Purple acid phosphatase (ZEAMMB73_Zm00001d031657) in Zea mays

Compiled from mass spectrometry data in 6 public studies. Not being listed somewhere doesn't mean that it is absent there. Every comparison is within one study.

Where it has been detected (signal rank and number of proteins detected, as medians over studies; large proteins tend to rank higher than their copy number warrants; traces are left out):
  root  rank 470 of 2200 (3 studies, 81 to 1500)
  leaf (Zea mays with Bipolaris maydis)  rank 290 of 680 (1 study)
  leaf  rank 620 of 1500 (3 studies, 89 to 920)

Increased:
  leaves of popcorn maize seedlings of the osmotic-tolerant inbred line 1824-2; PEG osmotic stress vs control in tolerant line: 1.8x (n=3)

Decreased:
  leaves of popcorn inbred line L80 (low nitrogen use efficiency) at V6 stage; low nitrogen (10% N) vs high nitrogen (100% N): 3x (n=3)
  roots of popcorn inbred line P2 (high nitrogen use efficiency) at V6 stage; low nitrogen (10% N) vs high nitrogen (100% N): 2.3x (n=3)
  roots of popcorn inbred line L80 (low nitrogen use efficiency) at V6 stage; low nitrogen (10% N) vs high nitrogen (100% N): 4x (n=3)